**PC O-44:4**

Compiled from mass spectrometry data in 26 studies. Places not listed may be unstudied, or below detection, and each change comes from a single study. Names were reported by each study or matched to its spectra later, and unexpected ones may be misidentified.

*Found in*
- blood serum (Homo sapiens)  4 studies
- blood plasma (Homo sapiens)  3 studies
- liver (Mus musculus)  2 studies
- blood serum (Rattus norvegicus)  2 studies
- blood serum (Bos taurus)  1 study
- urine (Homo sapiens)  1 study
- BT-549 cells (Homo sapiens)  1 study
- 22Rv1 cells (Homo sapiens)  1 study
- induced pluripotent stem cells (Homo sapiens)  1 study
- pluripotent stem cells (Homo sapiens)  1 study
- definitive endoderm (Homo sapiens)  1 study
- anterior foregut endoderm (Homo sapiens)  1 study
- lung progenitor cells (Homo sapiens)  1 study
- U2OS cells (Homo sapiens)  1 study
- MIA PaCa-2 cells (Homo sapiens)  1 study
- blood (Homo sapiens)  1 study
- small intestine (Mus musculus)  1 study
- blood serum (Mus musculus)  1 study
- blood plasma (Mus musculus)  1 study
- blood serum (Oncorhynchus mykiss)  1 study
- blood plasma (Rattus norvegicus)  1 study

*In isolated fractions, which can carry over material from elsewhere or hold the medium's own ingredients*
- endometrial mesenchymal stem cells, culture medium (Homo sapiens)  1 study
- blood plasma, HDL (Homo sapiens)  1 study

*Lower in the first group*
- lauric acid-rich diet vs normal chow, both with vehicle [plasma of female mice with experimental autoimmune encephalomyelitis]: 2.9x (n=9)
- Fads2 knockout vs wild type [small intestine of 8-10 week old male C57BL/6J mice]: 8.4x (n=3)